## TRB1, Telomere repeat-binding factor 1, Arabidopsis thaliana

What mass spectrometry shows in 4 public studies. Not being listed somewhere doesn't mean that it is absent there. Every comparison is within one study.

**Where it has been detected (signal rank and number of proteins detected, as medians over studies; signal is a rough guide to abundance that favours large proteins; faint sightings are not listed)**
- whole plant; no. 4700 of 10000 (1 study)

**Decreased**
- Arabidopsis thaliana plants | nitrogen starvation vs control with nitrogen, in atg8 nine-gene mutant | 6x (n=4)

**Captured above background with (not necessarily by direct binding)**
- anti-GFP pull-downs from nuclei-enriched extracts of leaves of transgenic Arabidopsis thaliana plants | TRB1-GFP pull-down vs EDS1-GFP background control | 5300x (n=3)
- anti-GFP pull-downs from nuclei-enriched extracts of leaves of transgenic Arabidopsis thaliana plants | TRB3-GFP pull-down vs EDS1-GFP background control | 18x (n=3)
- GFP-trap pull-downs from nuclei of Arabidopsis thaliana shoot tissue | CHR4 pull-down vs YFP alone | quantified only in CHR4 bait (n=3)
- GFP-trap pull-downs from nuclei of Arabidopsis thaliana shoot tissue | AP1 pull-down vs YFP alone | quantified only in AP1 bait (n=3)